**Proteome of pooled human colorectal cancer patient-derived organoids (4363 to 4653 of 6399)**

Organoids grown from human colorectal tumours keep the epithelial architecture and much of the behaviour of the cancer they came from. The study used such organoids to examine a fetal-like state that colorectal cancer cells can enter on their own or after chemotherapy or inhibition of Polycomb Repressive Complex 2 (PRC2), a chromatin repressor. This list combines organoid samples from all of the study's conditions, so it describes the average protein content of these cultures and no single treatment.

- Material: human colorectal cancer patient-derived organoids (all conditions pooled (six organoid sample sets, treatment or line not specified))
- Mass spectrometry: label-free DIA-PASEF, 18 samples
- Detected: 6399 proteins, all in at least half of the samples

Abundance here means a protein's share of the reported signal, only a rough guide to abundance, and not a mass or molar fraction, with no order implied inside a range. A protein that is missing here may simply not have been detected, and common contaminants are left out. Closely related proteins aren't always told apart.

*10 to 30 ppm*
{"gene": "AAK1", "accession": "Q2M2I8", "name": "AP2-associated protein kinase 1"}
{"gene": "ABLIM1", "accession": "O14639", "name": "Actin-binding LIM protein 1"}
{"gene": "AGMAT", "accession": "Q9BSE5", "name": "Guanidino acid hydrolase, mitochondrial"}
{"gene": "AHR", "accession": "P35869", "name": "Aryl hydrocarbon receptor"}
{"gene": "AJUBA", "accession": "Q96IF1", "name": "LIM domain-containing protein ajuba"}
{"gene": "AKT1S1", "accession": "Q96B36", "name": "Proline-rich AKT1 substrate 1"}
{"gene": "ALG11", "accession": "Q2TAA5", "name": "GDP-Man:Man(3)GlcNAc(2)-PP-Dol alpha-1,2-mannosyltransferase"}
{"gene": "AMFR", "accession": "Q9UKV5", "name": "E3 ubiquitin-protein ligase AMFR"}
{"gene": "ANKMY2", "accession": "Q8IV38", "name": "Ankyrin repeat and MYND domain-containing protein 2"}
{"gene": "ARFGAP2", "accession": "Q8N6H7", "name": "ADP-ribosylation factor GTPase-activating protein 2"}
{"gene": "ARFGEF3", "accession": "Q5TH69", "name": "Brefeldin A-inhibited guanine nucleotide-exchange protein 3"}
{"gene": "ARFIP2", "accession": "P53365", "name": "Arfaptin-2"}
{"gene": "ARHGAP21", "accession": "Q5T5U3", "name": "Rho GTPase-activating protein 21"}
{"gene": "ARHGEF18", "accession": "Q6ZSZ5", "name": "Rho guanine nucleotide exchange factor 18"}
{"gene": "ARHGEF5", "accession": "Q12774", "name": "Rho guanine nucleotide exchange factor 5"}
{"gene": "ARIH2", "accession": "O95376", "name": "E3 ubiquitin-protein ligase ARIH2"}
{"gene": "ARMH3", "accession": "Q5T2E6", "name": "Armadillo-like helical domain-containing protein 3"}
{"gene": "ASF1B", "accession": "Q9NVP2", "name": "Histone chaperone ASF1B"}
{"gene": "ATM", "accession": "Q13315", "name": "Serine-protein kinase ATM"}
{"gene": "ATP6V0A2", "accession": "Q9Y487", "name": "V-type proton ATPase 116 kDa subunit a 2"}
{"gene": "ATP6V1D", "accession": "Q9Y5K8", "name": "V-type proton ATPase subunit D"}
{"gene": "ATP6V1F", "accession": "Q16864", "name": "V-type proton ATPase subunit F"}
{"gene": "ATR", "accession": "Q13535", "name": "Serine/threonine-protein kinase ATR"}
{"gene": "BCAR1", "accession": "P56945", "name": "Breast cancer anti-estrogen resistance protein 1"}
{"gene": "BCL2L14", "accession": "Q9BZR8", "name": "Apoptosis facilitator Bcl-2-like protein 14"}
{"gene": "BCR", "accession": "P11274", "name": "Breakpoint cluster region protein"}
{"gene": "BEND3", "accession": "Q5T5X7", "name": "BEN domain-containing protein 3"}
{"gene": "BLOC1S4", "accession": "Q9NUP1", "name": "Biogenesis of lysosome-related organelles complex 1 subunit 4"}
{"gene": "BMI1", "accession": "P35226", "name": "Polycomb complex protein BMI-1"}
{"gene": "BOD1L1", "accession": "Q8NFC6", "name": "Biorientation of chromosomes in cell division protein 1-like 1"}
{"gene": "BRCA1", "accession": "P38398", "name": "Breast cancer type 1 susceptibility protein"}
{"gene": "BTD", "accession": "P43251", "name": "Biotinidase"}
{"gene": "C12orf57", "accession": "Q99622", "name": "Protein C10"}
{"gene": "C1orf122", "accession": "Q6ZSJ8", "name": "Uncharacterized protein C1orf122"}
{"gene": "CAAP1", "accession": "Q9H8G2", "name": "Caspase activity and apoptosis inhibitor 1"}
{"gene": "CABLES1", "accession": "Q8TDN4", "name": "CDK5 and ABL1 enzyme substrate 1"}
{"gene": "CACTIN", "accession": "Q8WUQ7", "name": "Splicing factor Cactin"}
{"gene": "CASP10", "accession": "Q92851", "name": "Caspase-10"}
{"gene": "CBFB", "accession": "Q13951", "name": "Core-binding factor subunit beta"}
{"gene": "CCDC86", "accession": "Q9H6F5", "name": "Coiled-coil domain-containing protein 86"}
{"gene": "CCDC93", "accession": "Q567U6", "name": "Coiled-coil domain-containing protein 93"}
{"gene": "CCM2", "accession": "Q9BSQ5", "name": "Cerebral cavernous malformations 2 protein"}
{"gene": "CDC123", "accession": "O75794", "name": "Translation initiation factor eIF2 assembly protein"}
{"gene": "CDC42BPG", "accession": "Q6DT37", "name": "Serine/threonine-protein kinase MRCK gamma"}
{"gene": "CDK16", "accession": "Q00536", "name": "Cyclin-dependent kinase 16"}
{"gene": "CDKAL1", "accession": "Q5VV42", "name": "Threonylcarbamoyladenosine tRNA methylthiotransferase"}
{"gene": "CDKN2AIPNL", "accession": "Q96HQ2", "name": "CDKN2AIP N-terminal-like protein"}
{"gene": "CDX2", "accession": "Q99626", "name": "Homeobox protein CDX-2"}
{"gene": "CEP85", "accession": "Q6P2H3", "name": "Centrosomal protein of 85 kDa"}
{"gene": "CHAF1B", "accession": "Q13112", "name": "Chromatin assembly factor 1 subunit B"}
{"gene": "CHD7", "accession": "Q9P2D1", "name": "Chromodomain-helicase-DNA-binding protein 7"}
{"gene": "CHEK1", "accession": "O14757", "name": "Serine/threonine-protein kinase Chk1"}
{"gene": "CISD3", "accession": "P0C7P0", "name": "CDGSH iron-sulfur domain-containing protein 3, mitochondrial"}
{"gene": "CLASRP", "accession": "Q8N2M8", "name": "CLK4-associating serine/arginine rich protein"}
{"gene": "CLCC1", "accession": "Q96S66", "name": "Chloride channel CLIC-like protein 1"}
{"gene": "CLN6", "accession": "Q9NWW5", "name": "Ceroid-lipofuscinosis neuronal protein 6"}
{"gene": "CNOT11", "accession": "Q9UKZ1", "name": "CCR4-NOT transcription complex subunit 11"}
{"gene": "COBLL1", "accession": "Q53SF7", "name": "Cordon-bleu protein-like 1"}
{"gene": "CORO2A", "accession": "Q92828", "name": "Coronin-2A"}
{"gene": "COX18", "accession": "Q8N8Q8", "name": "Cytochrome c oxidase assembly protein COX18, mitochondrial"}
{"gene": "COX19", "accession": "Q49B96", "name": "Cytochrome c oxidase assembly protein COX19"}
{"gene": "CTDSPL2", "accession": "Q05D32", "name": "CTD small phosphatase-like protein 2"}
{"gene": "DCAF1", "accession": "Q9Y4B6", "name": "DDB1- and CUL4-associated factor 1"}
{"gene": "DCAKD", "accession": "Q8WVC6", "name": "Dephospho-CoA kinase domain-containing protein"}
{"gene": "DDX28", "accession": "Q9NUL7", "name": "Probable ATP-dependent RNA helicase DDX28"}
{"gene": "DDX41", "accession": "Q9UJV9", "name": "Probable ATP-dependent RNA helicase DDX41"}
{"gene": "DDX59", "accession": "Q5T1V6", "name": "Probable ATP-dependent RNA helicase DDX59"}
{"gene": "DENND10", "accession": "Q8TCE6", "name": "DENN domain-containing protein 10"}
{"gene": "DHRS1", "accession": "Q96LJ7", "name": "Dehydrogenase/reductase SDR family member 1"}
{"gene": "DHX35", "accession": "Q9H5Z1", "name": "Probable ATP-dependent RNA helicase DHX35"}
{"gene": "DIAPH3", "accession": "Q9NSV4", "name": "Protein diaphanous homolog 3"}
{"gene": "DLG5", "accession": "Q8TDM6", "name": "Disks large homolog 5"}
{"gene": "DMAC2", "accession": "Q9NW81", "name": "Distal membrane-arm assembly complex protein 2"}
{"gene": "DNAJC1", "accession": "Q96KC8", "name": "DnaJ homolog subfamily C member 1"}
{"gene": "DNAJC19", "accession": "Q96DA6", "name": "Mitochondrial import inner membrane translocase subunit TIM14"}
{"gene": "DSCC1", "accession": "Q9BVC3", "name": "Sister chromatid cohesion protein DCC1"}
{"gene": "DST", "accession": "Q03001", "name": "Dystonin"}
{"gene": "DUS1L", "accession": "Q6P1R4", "name": "tRNA-dihydrouridine(16/17) synthase [NAD(P)(+)]-like"}
{"gene": "DVL2", "accession": "O14641", "name": "Segment polarity protein dishevelled homolog DVL-2"}
{"gene": "ECT2", "accession": "Q9H8V3", "name": "Protein ECT2"}
{"gene": "EDEM3", "accession": "Q9BZQ6", "name": "ER degradation-enhancing alpha-mannosidase-like protein 3"}
{"gene": "EEF2K", "accession": "O00418", "name": "Eukaryotic elongation factor 2 kinase"}
{"gene": "EGLN1", "accession": "Q9GZT9", "name": "Egl nine homolog 1"}
{"gene": "EHBP1", "accession": "Q8NDI1", "name": "EH domain-binding protein 1"}
{"gene": "EHMT2", "accession": "Q96KQ7", "name": "Histone-lysine N-methyltransferase EHMT2"}
{"gene": "EIF1AD", "accession": "Q8N9N8", "name": "Probable RNA-binding protein EIF1AD"}
{"gene": "ELF3", "accession": "P78545", "name": "ETS-related transcription factor Elf-3"}
{"gene": "ELOVL5", "accession": "Q9NYP7", "name": "Very long chain fatty acid elongase 5"}
{"gene": "ENTPD6", "accession": "O75354", "name": "Ectonucleoside triphosphate diphosphohydrolase 6"}
{"gene": "EPHB1", "accession": "P54762", "name": "Ephrin type-B receptor 1"}
{"gene": "EPX", "accession": "P11678", "name": "Eosinophil peroxidase"}
{"gene": "ERCC2", "accession": "P18074", "name": "General transcription and DNA repair factor IIH helicase subunit XPD"}
{"gene": "ERCC3", "accession": "P19447", "name": "General transcription and DNA repair factor IIH helicase/translocase subunit XPB"}
{"gene": "ERCC4", "accession": "Q92889", "name": "DNA repair endonuclease XPF"}
{"gene": "ETV6", "accession": "P41212", "name": "Transcription factor ETV6"}
{"gene": "EZH2", "accession": "Q15910", "name": "Histone-lysine N-methyltransferase EZH2"}
{"gene": "F11R", "accession": "Q9Y624", "name": "Junctional adhesion molecule A"}
{"gene": "FADS1", "accession": "O60427", "name": "Acyl-CoA (8-3)-desaturase"}
{"gene": "FASTKD5", "accession": "Q7L8L6", "name": "FAST kinase domain-containing protein 5, mitochondrial"}
{"gene": "FAU", "accession": "P62861", "name": "Ubiquitin-like FUBI-ribosomal protein eS30 fusion protein"}
{"gene": "FBRSL1", "accession": "Q9HCM7", "name": "Fibrosin-1-like protein"}
{"gene": "FCHO2", "accession": "Q0JRZ9", "name": "F-BAR domain only protein 2"}
{"gene": "FHOD1", "accession": "Q9Y613", "name": "FH1/FH2 domain-containing protein 1"}
{"gene": "FNBP4", "accession": "Q8N3X1", "name": "Formin-binding protein 4"}
{"gene": "FPGT", "accession": "O14772", "name": "Fucose-1-phosphate guanylyltransferase"}
{"gene": "GALNT10", "accession": "Q86SR1", "name": "Polypeptide N-acetylgalactosaminyltransferase 10"}
{"gene": "GAR1", "accession": "Q9NY12", "name": "H/ACA ribonucleoprotein complex subunit 1"}
{"gene": "GAS6", "accession": "Q14393", "name": "Growth arrest-specific protein 6"}
{"gene": "GCC1", "accession": "Q96CN9", "name": "GRIP and coiled-coil domain-containing protein 1"}
{"gene": "GCFC2", "accession": "P16383", "name": "Intron Large complex component GCFC2"}
{"gene": "GDPD1", "accession": "Q8N9F7", "name": "Lysophospholipase D GDPD1"}
{"gene": "GEMIN6", "accession": "Q8WXD5", "name": "Gem-associated protein 6"}
{"gene": "GGA2", "accession": "Q9UJY4", "name": "ADP-ribosylation factor-binding protein GGA2"}
{"gene": "GHITM", "accession": "Q9H3K2", "name": "Growth hormone-inducible transmembrane protein"}
{"gene": "GNG4", "accession": "P50150", "name": "Guanine nucleotide-binding protein G(I)/G(S)/G(O) subunit gamma-4"}
{"gene": "GNL2", "accession": "Q13823", "name": "Nucleolar GTP-binding protein 2"}
{"gene": "GOLGA5", "accession": "Q8TBA6", "name": "Golgin subfamily A member 5"}
{"gene": "GOLM2", "accession": "Q6P4E1", "name": "Protein GOLM2"}
{"gene": "GPC1", "accession": "P35052", "name": "Glypican-1"}
{"gene": "GPN1", "accession": "Q9HCN4", "name": "GPN-loop GTPase 1"}
{"gene": "GSTCD", "accession": "Q8NEC7", "name": "Glutathione S-transferase C-terminal domain-containing protein"}
{"gene": "GTF3C3", "accession": "Q9Y5Q9", "name": "General transcription factor 3C polypeptide 3"}
{"gene": "HAUS1", "accession": "Q96CS2", "name": "HAUS augmin-like complex subunit 1"}
{"gene": "IFIT5", "accession": "Q13325", "name": "Interferon-induced protein with tetratricopeptide repeats 5"}
{"gene": "IFRD2", "accession": "Q12894", "name": "Interferon-related developmental regulator 2"}
{"gene": "IFT25", "accession": "Q9Y547", "name": "Intraflagellar transport protein 25 homolog"}
{"gene": "IFT46", "accession": "Q9NQC8", "name": "Intraflagellar transport protein 46 homolog"}
{"gene": "IGFBP2", "accession": "P18065", "name": "Insulin-like growth factor-binding protein 2"}
{"gene": "IKBKB", "accession": "O14920", "name": "Inhibitor of nuclear factor kappa-B kinase subunit beta"}
{"gene": "INPP4A", "accession": "Q96PE3", "name": "Inositol polyphosphate-4-phosphatase type I A"}
{"gene": "INPP5D", "accession": "Q92835", "name": "Phosphatidylinositol 3,4,5-trisphosphate 5-phosphatase 1"}
{"gene": "IQSEC1", "accession": "Q6DN90", "name": "IQ motif and SEC7 domain-containing protein 1"}
{"gene": "ISG20L2", "accession": "Q9H9L3", "name": "Interferon-stimulated 20 kDa exonuclease-like 2"}
{"gene": "ITGB8", "accession": "P26012", "name": "Integrin beta-8"}
{"gene": "ITM2C", "accession": "Q9NQX7", "name": "Integral membrane protein 2C"}
{"gene": "ITPKA", "accession": "P23677", "name": "Inositol-trisphosphate 3-kinase A"}
{"gene": "JMJD6", "accession": "Q6NYC1", "name": "Bifunctional arginine demethylase and lysyl-hydroxylase JMJD6"}
{"gene": "JPH1", "accession": "Q9HDC5", "name": "Junctophilin-1"}
{"gene": "KCNN4", "accession": "O15554", "name": "Intermediate conductance calcium-activated potassium channel protein 4"}
{"gene": "KEAP1", "accession": "Q14145", "name": "Kelch-like ECH-associated protein 1"}
{"gene": "KIAA0319L", "accession": "Q8IZA0", "name": "Dyslexia-associated protein KIAA0319-like protein"}
{"gene": "KIDINS220", "accession": "Q9ULH0", "name": "Kinase D-interacting substrate of 220 kDa"}
{"gene": "KIF11", "accession": "P52732", "name": "Kinesin-like protein KIF11"}
{"gene": "KIN", "accession": "O60870", "name": "DNA/RNA-binding protein KIN17"}
{"gene": "LDLR", "accession": "P01130", "name": "Low-density lipoprotein receptor"}
{"gene": "LEO1", "accession": "Q8WVC0", "name": "RNA polymerase-associated protein LEO1"}
{"gene": "LNPK", "accession": "Q9C0E8", "name": "Endoplasmic reticulum junction formation protein lunapark"}
{"gene": "MAD1L1", "accession": "Q9Y6D9", "name": "Mitotic spindle assembly checkpoint protein MAD1"}
{"gene": "MAGEA4", "accession": "P43358", "name": "Melanoma-associated antigen 4"}
{"gene": "MAPK9", "accession": "P45984", "name": "Mitogen-activated protein kinase 9"}
{"gene": "MCRIP1", "accession": "C9JLW8", "name": "Mapk-regulated corepressor-interacting protein 1"}
{"gene": "MECP2", "accession": "P51608", "name": "Methyl-CpG-binding protein 2"}
{"gene": "MED16", "accession": "Q9Y2X0", "name": "Mediator of RNA polymerase II transcription subunit 16"}
{"gene": "MED27", "accession": "Q6P2C8", "name": "Mediator of RNA polymerase II transcription subunit 27"}
{"gene": "MED31", "accession": "Q9Y3C7", "name": "Mediator of RNA polymerase II transcription subunit 31"}
{"gene": "MIF4GD", "accession": "A9UHW6", "name": "MIF4G domain-containing protein"}
{"gene": "MLF2", "accession": "Q15773", "name": "Myeloid leukemia factor 2"}
{"gene": "MLLT1", "accession": "Q03111", "name": "Protein ENL"}
{"gene": "MOSPD2", "accession": "Q8NHP6", "name": "Motile sperm domain-containing protein 2"}
{"gene": "MPHOSPH6", "accession": "Q99547", "name": "M-phase phosphoprotein 6"}
{"gene": "MPP7", "accession": "Q5T2T1", "name": "MAGUK p55 subfamily member 7"}
{"gene": "MRPL2", "accession": "Q5T653", "name": "Large ribosomal subunit protein uL2m"}
{"gene": "MRPL58", "accession": "Q14197", "name": "Large ribosomal subunit protein mL62"}
{"gene": "MTMR10", "accession": "Q9NXD2", "name": "Myotubularin-related protein 10"}
{"gene": "MUTYH", "accession": "Q9UIF7", "name": "Adenine DNA glycosylase"}
{"gene": "MVB12B", "accession": "Q9H7P6", "name": "Multivesicular body subunit 12B"}
{"gene": "NAA16", "accession": "Q6N069", "name": "N-alpha-acetyltransferase 16, NatA auxiliary subunit"}
{"gene": "NAAA", "accession": "Q02083", "name": "N-acylethanolamine-hydrolyzing acid amidase"}
{"gene": "NACC1", "accession": "Q96RE7", "name": "Nucleus accumbens-associated protein 1"}
{"gene": "NAPEPLD", "accession": "Q6IQ20", "name": "N-acyl-phosphatidylethanolamine-hydrolyzing phospholipase D"}
{"gene": "NAXD", "accession": "Q8IW45", "name": "ATP-dependent (S)-NAD(P)H-hydrate dehydratase"}
{"gene": "NCOR1", "accession": "O75376", "name": "Nuclear receptor corepressor 1"}
{"gene": "NDUFA3", "accession": "O95167", "name": "NADH dehydrogenase [ubiquinone] 1 alpha subcomplex subunit 3"}
{"gene": "NDUFAF5", "accession": "Q5TEU4", "name": "Arginine-hydroxylase NDUFAF5, mitochondrial"}
{"gene": "NDUFAF6", "accession": "Q330K2", "name": "NADH dehydrogenase (ubiquinone) complex I, assembly factor 6"}
{"gene": "NEDD1", "accession": "Q8NHV4", "name": "Protein NEDD1"}
{"gene": "NFKB2", "accession": "Q00653", "name": "Nuclear factor NF-kappa-B p100 subunit"}
{"gene": "NHEJ1", "accession": "Q9H9Q4", "name": "Non-homologous end-joining factor 1"}
{"gene": "NHSL3", "accession": "Q9P206", "name": "NHS-like protein 3"}
{"gene": "NLE1", "accession": "Q9NVX2", "name": "Notchless protein homolog 1"}
{"gene": "NPRL2", "accession": "Q8WTW4", "name": "GATOR1 complex protein NPRL2"}
{"gene": "NSUN4", "accession": "Q96CB9", "name": "5-cytosine rRNA methyltransferase NSUN4"}
{"gene": "NTHL1", "accession": "P78549", "name": "Endonuclease III-like protein 1"}
{"gene": "NUBPL", "accession": "Q8TB37", "name": "Iron-sulfur cluster transfer protein NUBPL"}
{"gene": "NUFIP2", "accession": "Q7Z417", "name": "FMR1-interacting protein NUFIP2"}
{"gene": "NUMB", "accession": "P49757", "name": "Protein numb homolog"}
{"gene": "OAS3", "accession": "Q9Y6K5", "name": "2'-5'-oligoadenylate synthase 3"}
{"gene": "OTUD4", "accession": "Q01804", "name": "OTU domain-containing protein 4"}
{"gene": "PAK1IP1", "accession": "Q9NWT1", "name": "p21-activated protein kinase-interacting protein 1"}
{"gene": "PALM3", "accession": "A6NDB9", "name": "Paralemmin-3"}
{"gene": "PALS2", "accession": "Q9NZW5", "name": "Protein PALS2"}
{"gene": "PCM1", "accession": "Q15154", "name": "Pericentriolar material 1 protein"}
{"gene": "PLD3", "accession": "Q8IV08", "name": "5'-3' exonuclease PLD3"}
{"gene": "PLEKHA1", "accession": "Q9HB21", "name": "Pleckstrin homology domain-containing family A member 1"}
{"gene": "PLIN2", "accession": "Q99541", "name": "Perilipin-2"}
{"gene": "PLPP6", "accession": "Q8IY26", "name": "Polyisoprenoid diphosphate/phosphate phosphohydrolase PLPP6"}
{"gene": "PLSCR1", "accession": "O15162", "name": "Phospholipid scramblase 1"}
{"gene": "POGZ", "accession": "Q7Z3K3", "name": "Pogo transposable element with ZNF domain"}
{"gene": "POLD3", "accession": "Q15054", "name": "DNA polymerase delta subunit 3"}
{"gene": "POLG", "accession": "P54098", "name": "DNA polymerase subunit gamma-1"}
{"gene": "POLR3B", "accession": "Q9NW08", "name": "DNA-directed RNA polymerase III subunit RPC2"}
{"gene": "POM121C", "accession": "A8CG34", "name": "Nuclear envelope pore membrane protein POM 121C"}
{"gene": "PPHLN1", "accession": "Q8NEY8", "name": "Periphilin-1"}
{"gene": "PPM1L", "accession": "Q5SGD2", "name": "Protein phosphatase 1L"}
{"gene": "PRKAG2", "accession": "Q9UGJ0", "name": "5'-AMP-activated protein kinase subunit gamma-2"}
{"gene": "PTCD1", "accession": "O75127", "name": "Pentatricopeptide repeat-containing protein 1, mitochondrial"}
{"gene": "PTK6", "accession": "Q13882", "name": "Protein-tyrosine kinase 6"}
{"gene": "PTPN3", "accession": "P26045", "name": "Tyrosine-protein phosphatase non-receptor type 3"}
{"gene": "QPCT", "accession": "Q16769", "name": "Glutaminyl-peptide cyclotransferase"}
{"gene": "RABEPK", "accession": "Q7Z6M1", "name": "Rab9 effector protein with kelch motifs"}
{"gene": "RALGAPA1", "accession": "Q6GYQ0", "name": "Ral GTPase-activating protein subunit alpha-1"}
{"gene": "REXO4", "accession": "Q9GZR2", "name": "RNA exonuclease 4"}
{"gene": "RFC2", "accession": "P35250", "name": "Replication factor C subunit 2"}
{"gene": "RNASEH2A", "accession": "O75792", "name": "Ribonuclease H2 subunit A"}
{"gene": "RNF181", "accession": "Q9P0P0", "name": "E3 ubiquitin-protein ligase RNF181"}
{"gene": "RNGTT", "accession": "O60942", "name": "mRNA-capping enzyme"}
{"gene": "RPUSD2", "accession": "Q8IZ73", "name": "Pseudouridylate synthase RPUSD2"}
{"gene": "RPUSD4", "accession": "Q96CM3", "name": "Pseudouridylate synthase RPUSD4, mitochondrial"}
{"gene": "RSF1", "accession": "Q96T23", "name": "Remodeling and spacing factor 1"}
{"gene": "RTKN", "accession": "Q9BST9", "name": "Rhotekin"}
{"gene": "SAMD4B", "accession": "Q5PRF9", "name": "Protein Smaug homolog 2"}
{"gene": "SCAI", "accession": "Q8N9R8", "name": "Protein SCAI"}
{"gene": "SDHAF2", "accession": "Q9NX18", "name": "Succinate dehydrogenase assembly factor 2, mitochondrial"}
{"gene": "SEC11C", "accession": "Q9BY50", "name": "Signal peptidase complex catalytic subunit SEC11C"}
{"gene": "SH2D3A", "accession": "Q9BRG2", "name": "SH2 domain-containing protein 3A"}
{"gene": "SH3PXD2B", "accession": "A1X283", "name": "SH3 and PX domain-containing protein 2B"}
{"gene": "SLC30A9", "accession": "Q6PML9", "name": "Proton-coupled zinc antiporter SLC30A9, mitochondrial"}
{"gene": "SLC67A1", "accession": "Q96BI1", "name": "Solute carrier family 67 member A1"}
{"gene": "SMYD2", "accession": "Q9NRG4", "name": "N-lysine methyltransferase SMYD2"}
{"gene": "SNAP29", "accession": "O95721", "name": "Synaptosomal-associated protein 29"}
{"gene": "SNX24", "accession": "Q9Y343", "name": "Sorting nexin-24"}
{"gene": "SPATS2", "accession": "Q86XZ4", "name": "Spermatogenesis-associated serine-rich protein 2"}
{"gene": "SRGAP2", "accession": "O75044", "name": "SLIT-ROBO Rho GTPase-activating protein 2"}
{"gene": "SRPK2", "accession": "P78362", "name": "SRSF protein kinase 2"}
{"gene": "SRR", "accession": "Q9GZT4", "name": "Serine racemase"}
{"gene": "SRSF5", "accession": "Q13243", "name": "Serine/arginine-rich splicing factor 5"}
{"gene": "STARD7", "accession": "Q9NQZ5", "name": "StAR-related lipid transfer protein 7, mitochondrial"}
{"gene": "STAU2", "accession": "Q9NUL3", "name": "Double-stranded RNA-binding protein Staufen homolog 2"}
{"gene": "STRN4", "accession": "Q9NRL3", "name": "Striatin-4"}
{"gene": "STX8", "accession": "Q9UNK0", "name": "Syntaxin-8"}
{"gene": "TAB1", "accession": "Q15750", "name": "TGF-beta-activated kinase 1 and MAP3K7-binding protein 1"}
{"gene": "TACC2", "accession": "O95359", "name": "Transforming acidic coiled-coil-containing protein 2"}
{"gene": "TAFAZZIN", "accession": "Q16635", "name": "Tafazzin"}
{"gene": "TARBP2", "accession": "Q15633", "name": "RISC-loading complex subunit TARBP2"}
{"gene": "TBC1D10A", "accession": "Q9BXI6", "name": "TBC1 domain family member 10A"}
{"gene": "TBC1D10B", "accession": "Q4KMP7", "name": "TBC1 domain family member 10B"}
{"gene": "TBC1D8B", "accession": "Q0IIM8", "name": "TBC1 domain family member 8B"}
{"gene": "TCP11L1", "accession": "Q9NUJ3", "name": "T-complex protein 11-like protein 1"}
{"gene": "TM7SF2", "accession": "O76062", "name": "Delta(14)-sterol reductase TM7SF2"}
{"gene": "TMC4", "accession": "Q7Z404", "name": "Voltage-gated chloride channel TMC4"}
{"gene": "TMED8", "accession": "Q6PL24", "name": "Protein TMED8"}
{"gene": "TMEM106B", "accession": "Q9NUM4", "name": "Transmembrane protein 106B"}
{"gene": "TMEM186", "accession": "Q96B77", "name": "Transmembrane protein 186"}
{"gene": "TMEM30B", "accession": "Q3MIR4", "name": "Cell cycle control protein 50B"}
{"gene": "TMEM9B", "accession": "Q9NQ34", "name": "Transmembrane protein 9B"}
{"gene": "TNIK", "accession": "Q9UKE5", "name": "TRAF2 and NCK-interacting protein kinase"}
{"gene": "TONSL", "accession": "Q96HA7", "name": "Tonsoku-like protein"}
{"gene": "TP53I3", "accession": "Q53FA7", "name": "Quinone oxidoreductase PIG3"}
{"gene": "TPX2", "accession": "Q9ULW0", "name": "Targeting protein for Xklp2"}
{"gene": "TRAF2", "accession": "Q12933", "name": "TNF receptor-associated factor 2"}
{"gene": "TRAPPC9", "accession": "Q96Q05", "name": "Trafficking protein particle complex subunit 9"}
{"gene": "TRIM21", "accession": "P19474", "name": "E3 ubiquitin-protein ligase TRIM21"}
{"gene": "TSSC4", "accession": "Q9Y5U2", "name": "U5 small nuclear ribonucleoprotein TSSC4"}
{"gene": "TTC17", "accession": "Q96AE7", "name": "Tetratricopeptide repeat protein 17"}
{"gene": "TTI2", "accession": "Q6NXR4", "name": "TELO2-interacting protein 2"}
{"gene": "TUT4", "accession": "Q5TAX3", "name": "Terminal uridylyltransferase 4"}
{"gene": "TVP23B/TVP23C", "accession": "Q9NYZ1", "name": "Golgi apparatus membrane protein TVP23 homolog B"}
{"gene": "TYMS", "accession": "P04818", "name": "Thymidylate synthase"}
{"gene": "TYW1", "accession": "Q9NV66", "name": "S-adenosyl-L-methionine-dependent tRNA 4-demethylwyosine synthase TYW1"}
{"gene": "UBP1", "accession": "Q9NZI7", "name": "Upstream-binding protein 1"}
{"gene": "URI1", "accession": "O94763", "name": "Unconventional prefoldin RPB5 interactor 1"}
{"gene": "USP16", "accession": "Q9Y5T5", "name": "Ubiquitin carboxyl-terminal hydrolase 16"}
{"gene": "USP28", "accession": "Q96RU2", "name": "Ubiquitin carboxyl-terminal hydrolase 28"}
{"gene": "USP36", "accession": "Q9P275", "name": "Ubiquitin carboxyl-terminal hydrolase 36"}
{"gene": "UVRAG", "accession": "Q9P2Y5", "name": "UV radiation resistance-associated gene protein"}
{"gene": "VPS52", "accession": "Q8N1B4", "name": "Vacuolar protein sorting-associated protein 52 homolog"}
{"gene": "VPS53", "accession": "Q5VIR6", "name": "Vacuolar protein sorting-associated protein 53 homolog"}
{"gene": "VPS8", "accession": "Q8N3P4", "name": "Vacuolar protein sorting-associated protein 8 homolog"}
{"gene": "WASL", "accession": "O00401", "name": "Actin nucleation-promoting factor WASL"}
{"gene": "WDR24", "accession": "Q96S15", "name": "GATOR2 complex protein WDR24"}
{"gene": "WLS", "accession": "Q5T9L3", "name": "Protein wntless homolog"}
{"gene": "WNK1", "accession": "Q9H4A3", "name": "Serine/threonine-protein kinase WNK1"}
{"gene": "XIAP", "accession": "P98170", "name": "E3 ubiquitin-protein ligase XIAP"}
{"gene": "YRDC", "accession": "Q86U90", "name": "Threonylcarbamoyl-AMP synthase"}
{"gene": "ZC3H11A", "accession": "O75152", "name": "Zinc finger CCCH domain-containing protein 11A"}
{"gene": "ZC3H18", "accession": "Q86VM9", "name": "Zinc finger CCCH domain-containing protein 18"}
{"gene": "ZFP36L2", "accession": "P47974", "name": "mRNA decay activator protein ZFP36L2"}
{"gene": "ZMYM3", "accession": "Q14202", "name": "Zinc finger MYM-type protein 3"}
{"gene": "ZNF511", "accession": "Q8NB15", "name": "Zinc finger protein 511"}
{"gene": "ZNF800", "accession": "Q2TB10", "name": "Zinc finger protein 800"}
{"gene": "ZYG11B", "accession": "Q9C0D3", "name": "Protein zyg-11 homolog B"}